## Syntaxin-binding protein 1 (STXBP1) in Sus scrofa

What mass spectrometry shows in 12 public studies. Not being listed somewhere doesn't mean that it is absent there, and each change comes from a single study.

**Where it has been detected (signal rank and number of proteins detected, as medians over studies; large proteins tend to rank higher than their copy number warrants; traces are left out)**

• caudate nucleus; no. 24 of 5100 (1 study)
• cerebral cortex; no. 23 of 4600 (1 study)
• cerebral cortex; no. 12 of 44 (1 study)
• heart; no. 510 of 2400 (1 study)
• endometrium; no. 1200 of 5100 (1 study)
• lung; no. 1500 of 6100 (1 study)
• lung lower lobe; no. 1100 of 3200 (1 study)
• lung; no. 1400 of 4600 (1 study)
• lung upper lobe; no. 1100 of 2900 (1 study)
• right atrium; no. 2400 of 5200 (1 study)
• left atrium; no. 2500 of 5200 (1 study)
• right ventricle; no. 2600 of 5000 (1 study)
• left ventricle; no. 2600 of 5000 (1 study)
• anterior pituitary cells; no. 3200 of 6400 (1 study)
• pancreas; no. 3400 of 6500 (2 studies, 2900 to 3800)
• longissimus dorsi muscle; no. 3300 of 5100 (1 study)